**Rattus norvegicus Rtcb – RNA-splicing ligase RtcB homolog**

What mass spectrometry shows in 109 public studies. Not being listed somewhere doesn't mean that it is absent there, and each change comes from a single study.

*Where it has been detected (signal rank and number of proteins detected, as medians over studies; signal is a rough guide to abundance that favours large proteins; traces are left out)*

* INS-1 cells	rank 260 of 5000 (1 study)
* INS-1E cells	rank 310 of 6300 (2 studies, 190 to 430)
* RCS cells	rank 240 of 3400 (1 study)
* heart primordium	rank 350 of 7200 (1 study)
* astrocytes	rank 270 of 3700 (1 study)
* primitive heart tube	rank 410 of 7100 (1 study)
* R28 cells	rank 420 of 4200 (1 study)
* visual cortex	rank 280 of 1900 (1 study)
* INS-1 832/13 cells	rank 390 of 3200 (1 study)
* cardiomyocyte-neuron co-culture	rank 350 of 2500 (1 study)
* neurointermediate lobe of pituitary	rank 650 of 7400 (2 studies, 550 to 740)
* cerebellum molecular layer	rank 560 of 5100 (1 study)
* right atrium	rank 600 of 5700 (1 study)
* bone marrow mesenchymal stromal cells	rank 690 of 7300 (1 study)
* PC12 cells	rank 490 of 3600 (3 studies, 200 to 850)
* prostate	rank 520 of 3900 (1 study)
* left atrium	rank 660 of 5600 (1 study)
* cortical neurons	rank 510 of 3300 (2 studies, 380 to 640)
* medial amygdala	rank 600 of 4500 (1 study)
* kidney tubules	rank 700 of 5900 (1 study)
* frontal cortex	rank 700 of 5800 (2 studies, 450 to 950)
* oligodendrocyte precursor cells	rank 540 of 3400 (1 study)
* cerebellar white matter	rank 660 of 4900 (1 study)
* glomerulus	rank 750 of 6200 (1 study)
* cardiomyocytes	rank 580 of 3500 (4 studies, 300 to 1100)
* ovary	rank 490 of 2400 (1 study)
* cultured neuronal cells	rank 790 of 6300 (1 study)
* thymus	rank 620 of 3800 (1 study)
* left ventricle	rank 740 of 5400 (1 study)
* right ventricle	rank 740 of 5300 (1 study)
* lateral septum	rank 620 of 3800 (1 study)
* cardiac fibroblasts	rank 540 of 2800 (1 study)
* testis	rank 580 of 3000 (4 studies, 520 to 710)
* colon	rank 450 of 1800 (1 study)
* medial prefrontal cortex	rank 710 of 4500 (1 study)
* kidney	rank 680 of 4000 (6 studies, 590 to 860)
* spleen	rank 600 of 2600 (1 study)
* spinal cord	rank 880 of 5500 (4 studies, 570 to 1800)
* biotube graft	rank 490 of 1600 (1 study)
* liver	rank 700 of 3300 (13 studies, middle half 610 to 860)
* submandibular gland	rank 860 of 4700 (1 study)
* heart	rank 810 of 4000 (11 studies, middle half 670 to 1200)
* lung	rank 930 of 5100 (3 studies, 820 to 1100)
* hippocampus	rank 970 of 4400 (9 studies, middle half 860 to 1300)
* heart ventricle	rank 680 of 2100 (1 study)
* neocortex	rank 850 of 3300 (1 study)
* brain	rank 880 of 3200 (9 studies, middle half 820 to 1100)
* NR8383 cells	rank 940 of 3700 (2 studies, 790 to 1100)
* periodontal ligament	rank 380 of 600 (1 study)
* spermatids	rank 1000 of 4200 (1 study)
* skeletal muscle	rank 820 of 2600 (2 studies, 640 to 990)
* retina	rank 420 of 690 (1 study)
* plantaris muscle	rank 540 of 1100 (1 study)
* heart left ventricle	rank 950 of 3300 (4 studies, 370 to 1200)
* cochlea	rank 750 of 2000 (1 study)
* muscle	rank 660 of 1400 (1 study)
* spermatocytes	rank 1200 of 4300 (1 study)
* C6 cells	rank 590 of 1100 (2 studies, 440 to 730)
* trigeminal ganglion	rank 1300 of 4800 (1 study)
* NR8383 macrophages	rank 690 of 1300 (1 study)
* liver microtissues	rank 580 of 880 (1 study)
* spinal dorsal horn	rank 800 of 1700 (1 study)
* primary hepatocytes	rank 920 of 2200 (1 study)
* atrial cardiomyocytes	rank 1300 of 4400 (1 study)
* nucleus accumbens	rank 1600 of 5900 (2 studies, 1300 to 1900)
* Sertoli cells	rank 1400 of 4400 (1 study)
* urine	rank 1000 of 1900 (1 study)
* cerebral cortex	rank 1700 of 3900 (1 study)

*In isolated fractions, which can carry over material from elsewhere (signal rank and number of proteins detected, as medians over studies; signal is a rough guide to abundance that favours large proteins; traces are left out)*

* INS-1E cells, membranes	rank 270 of 9300 (1 study)
* INS-1E cells, nucleus	rank 420 of 9300 (1 study)
* spermatids, manchette	rank 260 of 1700 (1 study)
* PC12 cells, culture medium	rank 280 of 1900 (1 study)
* INS-1E cells, cytoplasm	rank 540 of 6800 (1 study)
* brain, synaptic vesicles	rank 490 of 3200 (1 study)
* cultured neurons, membranes	rank 440 of 2300 (1 study)
* right ventricle, mitochondria	rank 500 of 2500 (1 study)
* hippocampus, synaptosomes	rank 580 of 2100 (1 study)
* L6 myoblasts, membranes	rank 1000 of 6200 (1 study)
* frontal cortex, synaptosomes	rank 1300 of 6700 (1 study)
* liver, microsomes	rank 1600 of 5400 (1 study)

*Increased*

* membrane-enriched fraction of rat L6 myoblast cell line differentiated into myotubes | 3 days of differentiation vs undifferentiated myoblasts | 1.6x (n=3)
* membrane-enriched fraction of rat L6 myoblast cell line differentiated into myotubes | 7-day myotubes vs undifferentiated myoblasts | 1.9x (n=3)

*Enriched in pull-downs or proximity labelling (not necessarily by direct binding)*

* anti-AKAP2 immunoprecipitations from primary rat cardiac fibroblasts | AKAP2 immunoprecipitation vs control IgG | quantified only in AKAP2 IP (n=3)
* anti-FLAG pull-downs from rat INS-1E cells transfected with Flag-TSC22D1 or empty Flag vector | Flag-TSC22D1 pull-down vs Flag vector control, both at 20 mM glucose | 4.6x (n=3)
* anti-HA pull-downs from rat INS-1E cells | Tent5a wild-type pull-down vs uninduced control pull-down | 23x (n=4)
* anti-HA pull-downs from rat INS-1E cells | catalytically inactive Tent5a M1 pull-down vs uninduced control pull-down | 32x (n=4)

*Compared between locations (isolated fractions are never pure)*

* Rattus norvegicus INS-1E cells | nucleus vs total lysate | 1.6x higher (n=3)
* Rattus norvegicus | kidney vs lung | 2.5x higher (n=8, technical repeats)
* Rattus norvegicus | lung vs kidney | 2x lower (n=4)
* Rattus norvegicus | skeletal muscle vs liver, both fresh frozen | 1.5x lower (n=4)